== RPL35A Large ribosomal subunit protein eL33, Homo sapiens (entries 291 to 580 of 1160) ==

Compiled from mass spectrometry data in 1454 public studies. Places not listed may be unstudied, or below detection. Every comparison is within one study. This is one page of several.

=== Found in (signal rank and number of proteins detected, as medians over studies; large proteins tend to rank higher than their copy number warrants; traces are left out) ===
liver metastasis [no. 590 of 7000 (1 study)]
bone marrow reticulocytes [no. 290 of 1700 (1 study)]
MDA-MB-231 cells [no. 450 of 4100 (38 studies, middle half 260 to 760)]
SK-N-SH cells (Homo sapiens with Japanese encephalitis virus) [no. 400 of 3200 (1 study)]
ovarian carcinoma [no. 460 of 4400 (1 study)]
bile duct [no. 370 of 2800 (2 studies, 280 to 450)]
pancreatic ductal adenocarcinoma cells [no. 270 of 1400 (1 study)]
skin dermal-epidermal junction [no. 210 of 920 (1 study)]
H4 neuroglioma cells [no. 420 of 3500 (1 study)]
bone marrow-derived mesenchymal stromal cells [no. 180 of 650 (1 study)]
N/TERT keratinocytes [no. 490 of 4700 (1 study)]
bone marrow mesenchymal stem cells [no. 450 of 4000 (3 studies, 400 to 790)]
WM-266-4 cells [no. 350 of 2500 (1 study)]
esophageal epithelium [no. 360 of 2500 (1 study)]
HaCaT cells [no. 410 of 3200 (8 studies, middle half 360 to 460)]
MCF7 cells [no. 490 of 4600 (31 studies, middle half 280 to 800)]
SK-N-SH cells [no. 410 of 3300 (1 study)]
SIG-M5 cells [no. 550 of 5800 (1 study)]
A673 cells [no. 550 of 5900 (2 studies, 430 to 680)]
AML cells [no. 550 of 5800 (4 studies, 160 to 3400)]
Expi293F cells [no. 420 of 3400 (1 study)]
B cells [no. 390 of 2900 (3 studies, 310 to 1400)]
MOLT-16 cells [no. 420 of 3400 (1 study)]
epithelium overlying fibroblastic foci [no. 360 of 2500 (1 study)]
ME-1 cells [no. 550 of 5800 (1 study)]
SKM-1 cells [no. 560 of 6000 (1 study)]
HUVEC [no. 580 of 6300 (6 studies, 220 to 1500)]
mesenchymal stem cells [no. 510 of 4800 (4 studies, 180 to 650)]
22Rv1 cells [no. 530 of 5100 (9 studies, middle half 200 to 740)]
WM989-A6-G3 cells [no. 120 of 280 (1 study)]
THP-1 macrophages [no. 510 of 4800 (9 studies, middle half 440 to 790)]
HepaRG cells [no. 350 of 2200 (3 studies, 310 to 430)]
cardiac fibroblasts [no. 420 of 3200 (2 studies, 250 to 600)]
OCI-AML2 cells [no. 540 of 5200 (2 studies, 280 to 800)]
LNCaP-abl cells [no. 320 of 1900 (1 study)]
MCF7 and T47D cells [no. 640 of 7400 (1 study)]
Panc-1 cells [no. 550 of 5300 (9 studies, middle half 490 to 1000)]
SKOV3-IP1 cells [no. 600 of 6300 (1 study)]
DU145 cells [no. 600 of 6200 (2 studies, 450 to 750)]
tumor pericytes [no. 570 of 5600 (1 study)]
A549-ACE2 cells (Homo sapiens with Severe acute respiratory syndrome-related coronavirus) [no. 570 of 5700 (1 study)]
KGN cells [no. 490 of 4100 (3 studies, 430 to 620)]
lung alveoli [no. 310 of 1700 (1 study)]
LN-229 cells [no. 410 of 2900 (1 study)]
SU.86.86 cells [no. 680 of 7900 (1 study)]
IGROV1 cells [no. 550 of 5200 (1 study)]
A549-ACE2 cells (Homo sapiens with Severe acute respiratory syndrome coronavirus 2) [no. 580 of 5700 (3 studies, 380 to 610)]
THP-1 cells [no. 540 of 5000 (16 studies, middle half 350 to 800)]
bone marrow mesenchymal progenitor cells [no. 450 of 3500 (1 study)]
SK-MEL-239 cells [no. 530 of 4700 (1 study)]
A431/CCKBR cells [no. 460 of 3500 (1 study)]
induced neurons [no. 600 of 5900 (5 studies, 280 to 1600)]
iPSC-derived macrophages [no. 530 of 4500 (4 studies, 240 to 1500)]
LUHMES cells [no. 540 of 4700 (2 studies, 290 to 790)]
HL-60 cells [no. 580 of 5400 (5 studies, 140 to 2200)]
brain organoids (Homo sapiens with Oropouche virus) [no. 570 of 5200 (1 study)]
HFFF-TERT fibroblasts (Homo sapiens with Human betaherpesvirus 5) [no. 660 of 7000 (2 studies, 440 to 880)]
UT-7 cells [no. 600 of 5900 (1 study)]
skin fibroblasts [no. 530 of 4400 (7 studies, 34 to 760)]
NALM-6 cells [no. 720 of 8100 (1 study)]
HEL92.1.7 cells [no. 610 of 5800 (1 study)]
HCC1937 cells [no. 510 of 4100 (1 study)]
MM6 cells [no. 620 of 5900 (1 study)]
KYSE-270 cells [no. 730 of 8300 (1 study)]
QH cells [no. 480 of 3500 (1 study)]
kidney tubules [no. 570 of 5000 (1 study)]
EOL-1 cells [no. 620 of 5900 (1 study)]
BT-20 cells [no. 630 of 6000 (2 studies, 250 to 1000)]
olfactory bulb [no. 470 of 3300 (1 study)]
iPSC-derived neurons [no. 670 of 6800 (6 studies, 290 to 4000)]
bone marrow mesenchymal stromal cells [no. 560 of 4800 (2 studies, 320 to 810)]
RH36 cells [no. 530 of 4300 (1 study)]
HFF-1 cells (Homo sapiens with Human betaherpesvirus 5) [no. 580 of 5100 (1 study)]
JSQ-3 cells [no. 470 of 3300 (1 study)]
naive B cells [no. 470 of 3300 (2 studies, 300 to 640)]
CCRF-CEM cells [no. 500 of 3600 (1 study)]
PC-3 and PC-3M cells [no. 420 of 2600 (1 study)]
ascending colon [no. 390 of 2300 (1 study)]
gingival epithelial cells [no. 280 of 1100 (1 study)]
neuroblastoma cells [no. 430 of 2700 (2 studies, 330 to 530)]
C1R cells [no. 390 of 2200 (1 study)]
hCMEC/D3 cells [no. 620 of 5500 (2 studies, 600 to 640)]
ACHN cells [no. 490 of 3400 (1 study)]
CD34+ hematopoietic stem/progenitor cells [no. 700 of 7000 (1 study)]
Caco-2 cells (Homo sapiens with Severe acute respiratory syndrome coronavirus 2) [no. 600 of 5100 (4 studies, 370 to 1700)]
differentiated neurons [no. 480 of 3200 (1 study)]
iPSC-derived skeletal muscle cells [no. 290 of 1200 (1 study)]
Calu-3 cells (Homo sapiens with Severe acute respiratory syndrome coronavirus 2) [no. 720 of 7400 (4 studies, 170 to 1200)]
U2OS cells [no. 590 of 4800 (20 studies, middle half 330 to 1300)]
BT-474 cells [no. 650 of 5800 (4 studies, 330 to 2300)]
iPSC-derived cardiomyocytes [no. 660 of 6000 (7 studies, 300 to 1700)]
bladder cancer cell lines [no. 590 of 4900 (1 study)]
A549-hACE2 cells (Homo sapiens with Severe acute respiratory syndrome coronavirus 2) [no. 700 of 6700 (1 study)]
MFM223 and MDA-MB-231 cells [no. 710 of 6900 (1 study)]
H9 embryonic stem cells [no. 580 of 4600 (1 study)]
peripheral blood leukemia cells [no. 640 of 5600 (3 studies, 630 to 660)]
NCI-H2030 cells [no. 640 of 5600 (2 studies, 350 to 940)]
SCaBER cells [no. 630 of 5400 (1 study)]
A549-hACE2 cells [no. 710 of 6700 (1 study)]
brainstem organoids [no. 470 of 3000 (1 study)]
brain microvascular endothelial cells [no. 600 of 4900 (5 studies, 490 to 740)]
MOLT-4 cells [no. 640 of 5600 (2 studies, 600 to 690)]
T2 cells [no. 600 of 4700 (1 study)]
EBC-1 cells [no. 730 of 7100 (1 study)]
SK-N-BE(2) cells (Homo sapiens with Human alphaherpesvirus 3) [no. 650 of 5600 (1 study)]
amnion [no. 400 of 2100 (1 study)]
PL-21 cells [no. 660 of 5700 (1 study)]
U-937 cells [no. 610 of 4900 (7 studies, 190 to 920)]
Hs 578T cells [no. 660 of 5600 (2 studies, 380 to 940)]
placental villi [no. 500 of 3200 (1 study)]
gastric tumor stroma [no. 350 of 1500 (1 study)]
GSC456 glioblastoma stem cells [no. 740 of 7000 (1 study)]
NIH:OVCAR-3 cells [no. 620 of 4900 (1 study)]
PLB-985 cells [no. 680 of 5900 (1 study)]
BPH1 cells [no. 360 of 1600 (1 study)]
fibroblastic foci [no. 400 of 2000 (2 studies, 200 to 600)]
triple-negative breast cancer cells [no. 430 of 2300 (1 study)]
thoracic aorta [no. 740 of 6800 (1 study)]
HPB-ALL cells [no. 510 of 3200 (1 study)]
KM12C cells [no. 740 of 6800 (1 study)]
BEAS-2B cells [no. 450 of 2500 (3 studies, 210 to 2100)]
SET-2 cells [no. 700 of 5900 (1 study)]
CD34+ bone marrow cells [no. 590 of 4100 (1 study)]
PNT1A cells [no. 670 of 5300 (1 study)]
granulosa cells [no. 540 of 3400 (3 studies, 500 to 1400)]
keratinocytes [no. 590 of 4100 (6 studies, 180 to 1100)]
small airway [no. 480 of 2600 (1 study)]
Caco-2 cells [no. 650 of 4900 (6 studies, 390 to 2800)]
786-O cells [no. 430 of 2200 (1 study)]
fibroblasts (Homo sapiens with Murine respirovirus) [no. 800 of 7300 (1 study)]
CD4+ T cells [no. 670 of 5200 (4 studies, 320 to 960)]
CFPAC-1 cells [no. 430 of 2100 (1 study)]
T47D cells [no. 610 of 4300 (8 studies, middle half 280 to 830)]
synovial membrane [no. 780 of 7000 (1 study)]
myoblasts [no. 490 of 2700 (2 studies, 390 to 590)]
CA1 region of hippocampus [no. 690 of 5300 (1 study)]
AMO-1 cells [no. 600 of 3900 (2 studies, 150 to 1000)]
MUTZ-3 cells [no. 620 of 4200 (1 study)]
myocardium [no. 510 of 2800 (1 study)]
MDA-MB-468 cells [no. 720 of 5600 (5 studies, 400 to 1500)]
RS4;11 cells [no. 740 of 5800 (1 study)]
CHME3 cells [no. 590 of 3800 (1 study)]
intracellular in epithelial cells (Pseudomonas aeruginosa with Homo sapiens) [no. 630 of 4200 (1 study)]
2102Ep cells [no. 550 of 3200 (1 study)]
HFE145 cells [no. 470 of 2400 (1 study)]
H1944 cells [no. 500 of 2700 (1 study)]
esophagus [no. 660 of 4600 (4 studies, 190 to 1200)]
WI-38 cells [no. 490 of 2500 (1 study)]
ARPE-19 cells [no. 790 of 6600 (2 studies, 170 to 1400)]
OMM2.5 cells [no. 560 of 3400 (1 study)]
LS1034 cells [no. 860 of 7900 (1 study)]
pancreatic tumor [no. 850 of 7600 (3 studies, 200 to 1200)]
P12-ICHIKAWA cells [no. 560 of 3300 (1 study)]
cerebral organoids [no. 720 of 5400 (9 studies, middle half 510 to 1100)]
pancreatic stroma [no. 440 of 2000 (1 study)]
naive T cells [no. 720 of 5400 (1 study)]
trophectoderm stem cells [no. 540 of 3000 (1 study)]
NUGC-4 cells [no. 480 of 2300 (1 study)]
primary hepatocytes [no. 690 of 4900 (3 studies, 590 to 760)]
SUIT-2 cells [no. 470 of 2300 (2 studies, 350 to 600)]
H226 cells [no. 560 of 3100 (1 study)]
testicular peritubular cells [no. 500 of 2600 (2 studies, 310 to 700)]
A549 cells (Homo sapiens with Human adenovirus C serotype 5) [no. 750 of 5600 (1 study)]
T-ALL cells [no. 690 of 4800 (2 studies, 380 to 1000)]
RPMI-8226 cells [no. 780 of 6200 (2 studies, 660 to 910)]
TT cells [no. 900 of 8100 (1 study)]
bone marrow stromal cells [no. 530 of 2800 (2 studies, 350 to 720)]
SNU-C5 cells (Homo sapiens with Escherichia coli) [no. 960 of 9100 (1 study)]
AC16 cells (Homo sapiens with Severe acute respiratory syndrome coronavirus 2) [no. 670 of 4400 (1 study)]
hepatocytes [no. 600 of 3500 (7 studies, 210 to 1300)]
KG-1 cells [no. 790 of 6000 (1 study)]
frontal lobe [no. 550 of 3000 (1 study)]
GP2d cells [no. 800 of 6200 (1 study)]
peripheral blood AML blasts [no. 760 of 5500 (1 study)]
epidermis [no. 440 of 1900 (3 studies, 390 to 610)]
OVSAHO cells [no. 720 of 5000 (1 study)]
KMS-34 cells [no. 700 of 4700 (1 study)]
MKN45 cells [no. 510 of 2400 (1 study)]
OE19 cells [no. 590 of 3200 (1 study)]
liver spheroids [no. 630 of 3700 (2 studies, 510 to 740)]
SNU-C5 cells [no. 920 of 8000 (1 study)]
HBEC3-KT cells [no. 700 of 4600 (1 study)]
CD3+ T cells [no. 580 of 3100 (1 study)]
oral squamous cell carcinoma tissue [no. 430 of 1700 (1 study)]
Caki-1 cells [no. 490 of 2200 (3 studies, 300 to 820)]
SK-N-BE(2)-C cells [no. 720 of 4700 (1 study)]
epidermal keratinocytes [no. 570 of 2900 (3 studies, 320 to 630)]
SK-N-SH cells (Homo sapiens with Severe acute respiratory syndrome coronavirus 2) [no. 720 of 4600 (1 study)]
LX-2 cells [no. 900 of 7300 (2 studies, 420 to 1400)]
LNCaP cells [no. 750 of 5000 (8 studies, middle half 600 to 1200)]
U-87 MG cells [no. 770 of 5200 (4 studies, 44 to 1300)]
giant cell tumor of bone cells [no. 900 of 7000 (1 study)]
PC-3 cells [no. 820 of 5800 (10 studies, middle half 390 to 1200)]
CHLA-266 cells [no. 560 of 2700 (1 study)]
A549 cells (Homo sapiens with Simian adenovirus Y25 with Severe acute respiratory syndrome coronavirus 2) [no. 860 of 6400 (1 study)]
UM-UC-3 cells [no. 690 of 4100 (2 studies, 250 to 1100)]
interventricular septum [no. 800 of 5400 (1 study)]
pluripotent stem cells [no. 810 of 5600 (1 study)]
OVCAR-8 cells [no. 840 of 6000 (3 studies, 370 to 1700)]
SW48 cells [no. 640 of 3400 (1 study)]
THP-1 macrophages (Homo sapiens with Vaccinia virus) [no. 940 of 7200 (1 study)]
anterior lens capsule [no. 820 of 5500 (1 study)]
monocyte-derived macrophages [no. 730 of 4300 (9 studies, middle half 580 to 930)]
NB1 cells [no. 1000 of 8300 (2 studies, 360 to 1700)]
RPE1 cells [no. 610 of 3000 (5 studies, 150 to 950)]
HPAF-II cells [no. 690 of 3800 (2 studies, 400 to 980)]
A549 cells (Homo sapiens with Severe acute respiratory syndrome coronavirus 2) [no. 750 of 4500 (3 studies, 440 to 830)]
dermal microvascular endothelial cells [no. 910 of 6700 (2 studies, 590 to 1200)]
jejunal enteroids [no. 910 of 6700 (1 study)]
cartilage chondrocytes [no. 620 of 3100 (1 study)]
Capan-2 cells [no. 550 of 2400 (3 studies, 410 to 750)]
NB4 cells [no. 780 of 4900 (2 studies, 670 to 900)]
HSB-2 cells [no. 650 of 3300 (1 study)]
HK-2 cells (Homo sapiens with Severe acute respiratory syndrome coronavirus 2) [no. 740 of 4300 (1 study)]
ML-2 cells [no. 860 of 5800 (1 study)]
HUVEC-CS cells [no. 870 of 5900 (1 study)]
brainstem [no. 710 of 4000 (1 study)]
Ewing sarcoma xenograft tumors (Homo sapiens with Mus musculus) [no. 840 of 5600 (1 study)]
breast lobules [no. 340 of 900 (1 study)]
HMC3 cells [no. 1000 of 8100 (2 studies, 460 to 1600)]
KM12SM cells [no. 930 of 6700 (1 study)]
RPTEC/TERT1 cells [no. 660 of 3300 (2 studies, 600 to 710)]
differentiated SH-SY5Y cells [no. 410 of 1300 (1 study)]
patient-derived glioblastoma cells [no. 730 of 4100 (1 study)]
H1975 cells [no. 630 of 3000 (1 study)]
PEER cells [no. 670 of 3400 (1 study)]
bronchoalveolar lavage fluid [no. 780 of 4600 (1 study)]
hepatocyte spheroids [no. 650 of 3200 (3 studies, 620 to 870)]
Mono-Mac-6 cells [no. 890 of 6000 (1 study)]
NCI-H1650 cells [no. 670 of 3300 (1 study)]
proximal tubular epithelial cells [no. 920 of 6400 (1 study)]
KG-1a cells [no. 890 of 6000 (1 study)]
NCI-H838 cells [no. 650 of 3100 (1 study)]
TIG-3 cells [no. 950 of 6700 (1 study)]
tumor [no. 920 of 6200 (1 study)]
MRC-5 cells [no. 690 of 3500 (3 studies, 380 to 1700)]
heart [no. 760 of 4200 (3 studies, 660 to 1400)]
ECRF24 cells [no. 670 of 3300 (1 study)]
low-density neutrophils [no. 670 of 3200 (1 study)]
SQ20B cells [no. 660 of 3200 (1 study)]
1BR3-hTERT cells [no. 1000 of 7400 (1 study)]
LOUCY cells [no. 710 of 3600 (1 study)]
iPSC-derived microglia [no. 950 of 6500 (3 studies, 640 to 1200)]
germinal vesicle oocytes [no. 920 of 6000 (1 study)]
UMRC-2 cells [no. 580 of 2400 (1 study)]
RERF-LC-KJ cells [no. 680 of 3300 (1 study)]
placenta barrier model [no. 1000 of 7000 (1 study)]
Caki-2 cells [no. 550 of 2100 (2 studies, 490 to 610)]
Huh7 cells (Homo sapiens with Dengue virus) [no. 510 of 1800 (1 study)]
HMy2.C1R cells [no. 1100 of 7700 (1 study)]
CD8+ T cell clones [no. 650 of 2800 (1 study)]
carotid atherosclerotic plaque [no. 820 of 4400 (1 study)]
distal colon [no. 490 of 1600 (1 study)]
pleura [no. 920 of 5500 (1 study)]
iPSC-derived endothelial cells [no. 1000 of 6700 (1 study)]
KURAMOCHI cells [no. 890 of 5100 (1 study)]
HPDE cells [no. 630 of 2500 (1 study)]
proximal colon [no. 490 of 1600 (1 study)]
KBM-7 cells [no. 1100 of 7500 (1 study)]
thyroid [no. 550 of 1900 (2 studies, 340 to 770)]
Hs 766T cells [no. 620 of 2400 (2 studies, 460 to 780)]
lung tumor [no. 900 of 5100 (4 studies, 320 to 1600)]
SNU-387 cells [no. 1000 of 6300 (2 studies, 140 to 1900)]
enteroids [no. 1000 of 6300 (1 study)]
ovary [no. 760 of 3600 (2 studies, 480 to 1100)]
entorhinal cortex [no. 890 of 4800 (1 study)]
chronic lymphocytic leukemia cells [no. 820 of 4000 (2 studies, 300 to 1300)]
osteoblasts [no. 1100 of 7100 (1 study)]
glomerulus [no. 550 of 1800 (5 studies, 330 to 1100)]
glioblastoma [no. 760 of 3400 (8 studies, middle half 470 to 1000)]
MKL-1 cells (Homo sapiens with Merkel cell polyomavirus) [no. 810 of 3900 (1 study)]
colorectal cancer organoids [no. 890 of 4600 (4 studies, 770 to 1100)]
cardiac organoids [no. 950 of 5200 (2 studies, 600 to 1300)]
Huh1 cells [no. 1000 of 5900 (2 studies, 140 to 1900)]
perirhinal cortex [no. 920 of 4900 (1 study)]
monocyte-derived mature dendritic cells [no. 820 of 3900 (1 study)]
THP-1 cells (Homo sapiens with Mycobacterium marinum) [no. 730 of 3100 (1 study)]
myotubes [no. 660 of 2500 (3 studies, 240 to 690)]
3D bone model [no. 760 of 3300 (1 study)]
placental villi (Homo sapiens with Zika virus) [no. 750 of 3200 (1 study)]
intervertebral disc [no. 490 of 1400 (1 study)]
Kasumi-1 cells [no. 890 of 4500 (3 studies, 680 to 1200)]
liver [no. 910 of 4700 (20 studies, middle half 610 to 1200)]
activated CD4+ T cells [no. 780 of 3400 (1 study)]
ALL-SIL cells [no. 760 of 3300 (1 study)]
sensorimotor cortex [no. 760 of 3200 (1 study)]
endometrial stromal cells [no. 480 of 1300 (1 study)]
ovarian clear cell carcinoma cells [no. 1000 of 6100 (1 study)]
osteosarcoma cells [no. 1100 of 7100 (1 study)]
NCI-H660 cells [no. 1300 of 9500 (1 study)]